PC 20:0_18:2

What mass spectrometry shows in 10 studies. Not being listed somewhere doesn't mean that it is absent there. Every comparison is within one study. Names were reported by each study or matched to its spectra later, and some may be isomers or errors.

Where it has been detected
blood plasma (Homo sapiens): 3 studies
ear skin (Mus musculus): 2 studies
liver (Mus musculus): 2 studies
aerial parts (Arabidopsis thaliana): 1 study
blood serum (Homo sapiens): 1 study
lung (Mus musculus): 1 study
lung (Mus musculus with Mycobacterium tuberculosis): 1 study
white adipose tissue (Myotis lucifugus): 1 study
aerial parts (Oryza sativa): 1 study
aerial parts (Solanum melongena): 1 study

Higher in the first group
TLR3 ligand (48 h) vs no ligand, both preloaded with acetylated LDL, in bone marrow-derived macrophages from male C57BL/6J mice: 1.7-fold (n=4)
TLR7 ligand (48 h) vs no ligand, both preloaded with acetylated LDL, in bone marrow-derived macrophages from male C57BL/6J mice: 1.6-fold (n=4)
TLR9 ligand (48 h) vs no ligand, both preloaded with acetylated LDL, in bone marrow-derived macrophages from male C57BL/6J mice: 1.7-fold (n=4)
Spade vs wild type at 8 weeks, in ear skin of mice at 8 weeks of age: 1.6-fold (n=4)
Spade vs wild type at 10 weeks, in ear skin of mice at 10 weeks of age: 1.6-fold (n=3)